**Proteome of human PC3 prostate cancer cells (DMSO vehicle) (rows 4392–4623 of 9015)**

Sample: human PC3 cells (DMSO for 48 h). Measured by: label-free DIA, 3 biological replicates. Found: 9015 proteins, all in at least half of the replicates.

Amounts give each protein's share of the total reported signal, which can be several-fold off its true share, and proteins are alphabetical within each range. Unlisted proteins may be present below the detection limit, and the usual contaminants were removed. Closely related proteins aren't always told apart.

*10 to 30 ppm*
• Actin-binding LIM protein 1 (ABLIM1)
• Adhesion G-protein coupled receptor G6 (ADGRG6)
• 1-acyl-sn-glycerol-3-phosphate acyltransferase gamma (AGPAT3)
• A-kinase anchor protein 10, mitochondrial (AKAP10)
• AKT-interacting protein (AKTIP)
• Dolichyl pyrophosphate Man9GlcNAc2 alpha-1,3-glucosyltransferase (ALG6)
• AMP deaminase 3 (AMPD3)
• Archaemetzincin-2 (AMZ2)
• Ankyrin repeat and KH domain-containing protein 1 (ANKHD1)
• Ankyrin repeat domain-containing protein 22 (ANKRD22)
• AP-1 complex subunit sigma-3 (AP1S3)
• AP-5 complex subunit zeta-1 (AP5Z1)
• Amyloid beta precursor protein binding family B member 1 (APBB1)
• Rho guanine nucleotide exchange factor 18 (ARHGEF18)
• Protein ARK2N (ARK2N)
• Ankyrin repeat and SOCS box protein 1 (ASB1)
• Activating signal cointegrator 1 complex subunit 1 (ASCC1)
• Autophagy-related protein 101 (ATG101)
• Autophagy-related protein 2 homolog A (ATG2A)
• V-type proton ATPase subunit D (ATP6V1D)
• Attractin (ATRN)
• Beta-1,3-galactosyltransferase 6 (B3GALT6)
• BAR/IMD domain-containing adapter protein 2-like 1 (BAIAP2L1)
• HMG box transcription factor BBX (BBX)
• B-cell CLL/lymphoma 9-like protein (BCL9L)
• D-beta-hydroxybutyrate dehydrogenase, mitochondrial (BDH1)
• Calcyphosin (CAPS)
• Coiled-coil domain-containing protein 43 (CCDC43)
• Vacuolar fusion protein CCZ1 homolog B (CCZ1B/CCZ1)
• Ubiquitin-conjugating enzyme E2 R1 (CDC34)
• Cdc42 effector protein 2 (CDC42EP2)
• Cell surface hyaluronidase CEMIP2 (CEMIP2)
• Centromere protein C (CENPC)
• Centrosomal protein of 55 kDa (CEP55)
• Chromatin assembly factor 1 subunit B (CHAF1B)
• Chromodomain-helicase-DNA-binding protein 1 (CHD1)
• Charged multivesicular body protein 4a (CHMP4A)
• Chondroitin sulfate synthase 2 (CHPF)
• Protein capicua homolog (CIC)
• Claspin (CLSPN)
• Contactin-associated protein-like 3B (CNTNAP3B/CNTNAP3)
• Protein cereblon (CRBN)
• Very large A-kinase anchor protein (CRYBG3)
• Uncharacterized protein CXorf38 (CXorf38)
• Death domain-associated protein 6 (DAXX)
• Lariat debranching enzyme (DBR1)
• L-xylulose reductase (DCXR)
• Probable ATP-dependent RNA helicase DHX35 (DHX35)
• DNA methyltransferase 1-associated protein 1 (DMAP1)
• Dolichol-phosphate mannosyltransferase subunit 3 (DPM3)
• Dystonin (DST)
• EH domain-binding protein 1-like protein 1 (EHBP1L1)
• Eukaryotic translation initiation factor 1b (EIF1B)
• ER membrane protein complex subunit 6 (EMC6)
• Endoplasmic reticulum aminopeptidase 2 (ERAP2)
• Endoplasmic reticulum-Golgi intermediate compartment protein 2 (ERGIC2)
• 3'-5' exoribonuclease 1 (ERI1)
• Protein C-ets-1 (ETS1)
• Protein phosphatase EYA3 (EYA3)
• Protein FAM210A (FAM210A)
• Uncharacterized protein FAM241A (FAM241A)
• FAST kinase domain-containing protein 3, mitochondrial (FASTKD3)
• F-box/LRR-repeat protein 6 (FBXL6)
• F-box only protein 2 (FBXO2)
• F-box only protein 22 (FBXO22)
• FHF complex subunit HOOK interacting protein 2A (FHIP2A)
• Acidic fibroblast growth factor intracellular-binding protein (FIBP)
• Polyphosphoinositide phosphatase (FIG4)
• Formin-like protein 1 (FMNL1)
• Formin-binding protein 1 (FNBP1)
• Fibronectin type-III domain-containing protein 3A (FNDC3A)
• Polypeptide N-acetylgalactosaminyltransferase 10 (GALNT10)
• Polypeptide N-acetylgalactosaminyltransferase 6 (GALNT6)
• Non-lysosomal glucosylceramidase (GBA2)
• GTP cyclohydrolase 1 feedback regulatory protein (GCHFR)
• Glycosyltransferase 8 domain-containing protein 1 (GLT8D1)
• Geminin (GMNN)
• Golgi integral membrane protein 4 (GOLIM4)
• Alanine aminotransferase 2 (GPT2)
• GRAM domain-containing protein 2B (GRAMD2B)
• GRIP1-associated protein 1 (GRIPAP1)
• Glutathione S-transferase theta-1 (GSTT1)
• Beta-glucuronidase (GUSB)
• Host cell factor 2 (HCFC2)
• Hepatoma-derived growth factor-related protein 3 (HDGFL3)
• Huntingtin-interacting protein 1-related protein (HIP1R)
• Non-histone chromosomal protein HMG-14 (HMGN1)
• Homer protein homolog 3 (HOMER3)
• 17-beta-hydroxysteroid dehydrogenase type 2 (HSD17B2)
• Interferon-induced protein 44 (IFI44)
• Intraflagellar transport protein 22 homolog (IFT22)
• Intraflagellar transport protein 46 homolog (IFT46)
• Protein IMPACT (IMPACT)
• Integrator complex subunit 8 (INTS8)
• IQ motif and SEC7 domain-containing protein 1 (IQSEC1)
• Interferon regulatory factor 6 (IRF6)
• Interferon-stimulated 20 kDa exonuclease-like 2 (ISG20L2)
• Integrin alpha-1 (ITGA1)
• Transcription factor JunD (JUND)
• Katanin p60 ATPase-containing subunit A-like 1 (KATNAL1)
• Uncharacterized protein KIAA1671 (KIAA1671)
• Kinesin-like protein KIF13B (KIF13B)
• Kinesin-like protein KIF16B (KIF16B)
• Kin of IRRE-like protein 1 (KIRREL1)
• Histone-lysine N-methyltransferase 2A (KMT2A)
• Laminin subunit beta-1 (LAMB1)
• Laminin subunit gamma-2 (LAMC2)
• Leukocyte receptor cluster member 1 (LENG1)
• RNA polymerase-associated protein LEO1 (LEO1)
• DISP complex protein LRCH3 (LRCH3)
• LYR motif-containing protein 4 (LYRM4)
• Mitogen-activated protein kinase kinase kinase 7 (MAP3K7)
• Methyl-CpG-binding domain protein 2 (MBD2)
• Membrane-bound glycerophospholipid O-acyltransferase 2 (MBOAT2)
• Male-enhanced antigen 1 (MEA1)
• Methyl-CpG-binding protein 2 (MECP2)
• Mediator of RNA polymerase II transcription subunit 16 (MED16)
• rRNA N(6)-adenosine-methyltransferase METTL5 (METTL5)
• Molybdate-anion transporter (MFSD5)
• ER membrane protein complex subunit 5 (MMGT1)
• Myelin protein zero-like protein 1 (MPZL1)
• Ribosome-recycling factor, mitochondrial (MRRF)
• Mitochondrial fission regulator 1-like (MTFR1L)
• Myotubularin-related protein 10 (MTMR10)
• Phosphatidylinositol-3,5-bisphosphate 3-phosphatase MTMR14 (MTMR14)
• Mitochondrial nucleoid-associated protein 1 (MTNAP1)
• N-acylethanolamine-hydrolyzing acid amidase (NAAA)
• N-acylneuraminate-9-phosphatase (NANP)
• Nucleoporin NDC1 (NDC1)
• NADH dehydrogenase [ubiquinone] 1 alpha subcomplex subunit 6 (NDUFA6)
• NF-kappa-B inhibitor epsilon (NFKBIE)
• Neuroguidin (NGDN)
• Nucleoside diphosphate kinase 3 (NME3)
• Nucleoside diphosphate kinase homolog 7 (NME7)
• NEDD8 ultimate buster 1 (NUB1)
• Nucleoporin NUP42 (NUP42)
• ADP-ribose glycohydrolase OARD1 (OARD1)
• Protein odr-4 homolog (ODR4)
• Protein mono-ADP-ribosyltransferase PARP9 (PARP9)
• InaD-like protein (PATJ)
• Propionyl-CoA carboxylase beta chain, mitochondrial (PCCB)
• Pre-mRNA cleavage complex 2 protein Pcf11 (PCF11)
• mRNA (2'-O-methyladenosine-N(6)-)-methyltransferase (PCIF1)
• cGMP-specific 3',5'-cyclic phosphodiesterase (PDE5A)
• Peroxisomal trans-2-enoyl-CoA reductase (PECR)
• Peroxisomal membrane protein PEX16 (PEX16)
• Phosphatidylinositol 4-phosphate 3-kinase C2 domain-containing subunit beta (PIK3C2B)
• 1-phosphatidylinositol 4,5-bisphosphate phosphodiesterase delta-3 (PLCD3)
• Phospholipase D2 (PLD2)
• DNA polymerase epsilon catalytic subunit A (POLE)
• DNA-directed RNA polymerases I, II, and III subunit RPABC1 (POLR2E)
• DNA-directed RNA polymerases I, II, and III subunit RPABC5 (POLR2L)
• DNA-directed RNA polymerase III subunit RPC4 (POLR3D)
• POTE ankyrin domain family member I (POTEI)
• Inositol hexakisphosphate and diphosphoinositol-pentakisphosphate kinase 1 (PPIP5K1)
• Serine/threonine-protein phosphatase 2A 56 kDa regulatory subunit alpha isoform (PPP2R5A)
• Serine/threonine-protein phosphatase 4 regulatory subunit 3B (PPP4R3B)
• Protease-associated domain-containing protein 1 (PRADC1)
• cAMP-dependent protein kinase type I-beta regulatory subunit (PRKAR1B)
• Presenilin-1 (PSEN1)
• tRNA pseudouridine(38/39) synthase (PUS3)
• Partner of Y14 and mago (PYM1)
• Glutamine and serine-rich protein 1 (QSER1)
• Sulfhydryl oxidase 2 (QSOX2)
• Ras-related protein Rab-8B (RAB8B)
• Rab9 effector protein with kelch motifs (RABEPK)
• DNA repair and recombination protein RAD54B (RAD54B)
• Ras-specific guanine nucleotide-releasing factor RalGPS2 (RALGPS2)
• Ran-binding protein 10 (RANBP10)
• Probable arginine--tRNA ligase, mitochondrial (RARS2)
• Ribosomal biogenesis factor (RBIS)
• RNA-binding protein 6 (RBM6)
• ATP-dependent DNA helicase Q5 (RECQL5)
• Ribosomal oxygenase 1 (RIOX1)
• Rho family-interacting cell polarization regulator 1 (RIPOR1)
• E3 ubiquitin-protein ligase RNF25 (RNF25)
• E3 ubiquitin-protein ligase RNF31 (RNF31)
• Ribulose-phosphate 3-epimerase (RPE)
• Ribonuclease P protein subunit p38 (RPP38)
• RWD domain-containing protein 1 (RWDD1)
• Retinoic acid receptor RXR-beta (RXRB)
• Protein S100-P (S100P)
• Secretory carrier-associated membrane protein 1 (SCAMP1)
• Selenocysteine lyase (SCLY)
• SHC-transforming protein 1 (SHC1)
• Signal-induced proliferation-associated protein 1 (SIPA1)
• Mitochondrial S-adenosylmethionine carrier protein (SLC25A26)
• Zinc transporter ZIP10 (SLC39A10)
• Solute carrier family 41 member 3 (SLC41A3)
• SWI/SNF-related matrix-associated actin-dependent regulator of chromatin subfamily A-like protein 1 (SMARCAL1)
• Synaptosomal-associated protein 47 (SNAP47)
• Smad nuclear-interacting protein 1 (SNIP1)
• SLIT-ROBO Rho GTPase-activating protein 1 (SRGAP1)
• Signal-transducing adaptor protein 2 (STAP2)
• Syntaxin-18 (STX18)
• Supervillin (SVIL)
• Transcription initiation factor TFIID subunit 4 (TAF4)
• Transcription initiation factor TFIID subunit 5 (TAF5)
• Transcription initiation factor TFIID subunit 9 (TAF9)
• Transport and Golgi organization protein 6 homolog (TANGO6)
• RISC-loading complex subunit TARBP2 (TARBP2)
• Transcription elongation factor A protein-like 5 (TCEAL5/TCEAL3)
• Acyl-coenzyme A thioesterase THEM4 (THEM4)
• Mitochondrial import inner membrane translocase subunit Tim17-B (TIMM17B)
• Tight junction-associated protein 1 (TJAP1)
• Transmembrane protein 101 (TMEM101)
• Transmembrane protein 106B (TMEM106B)
• Transmembrane protein 230 (TMEM230)
• Tumor necrosis factor receptor superfamily member 10B (TNFRSF10B)
• Trinucleotide repeat-containing gene 6A protein (TNRC6A)
• Trinucleotide repeat-containing gene 6B protein (TNRC6B)
• Apoptosis-stimulating of p53 protein 2 (TP53BP2)
• Tumor necrosis factor receptor type 1-associated DEATH domain protein (TRADD)
• E3 ubiquitin-protein ligase TRIM65 (TRIM65)
• tRNA-splicing endonuclease subunit Sen54 (TSEN54)
• 18S rRNA aminocarboxypropyltransferase (TSR3)
• Thioredoxin-interacting protein (TXNIP)
• Ubiquitin domain-containing protein 1 (UBTD1)
• 2-hydroxyacylsphingosine 1-beta-galactosyltransferase (UGT8)
• E3 ubiquitin-protein ligase UHRF2 (UHRF2)
• Vesicle transport protein USE1 (USE1)
• Ubiquitin carboxyl-terminal hydrolase 11 (USP11)
• Ubiquitin carboxyl-terminal hydrolase 13 (USP13)
• Spermatogenesis-defective protein 39 homolog (VIPAS39)
• WD repeat-containing protein 35 (WDR35)
• WD repeat-containing protein 7 (WDR7)
• WD repeat-containing protein 76 (WDR76)
• Bifunctional 3'-5' exonuclease/ATP-dependent helicase WRN (WRN)
• Protein WWC3 (WWC3)
• Palmitoyltransferase ZDHHC3 (ZDHHC3)
• Zinc finger C3H1 domain-containing protein (ZFC3H1)
• Zinc finger ZZ-type and EF-hand domain-containing protein 1 (ZZEF1)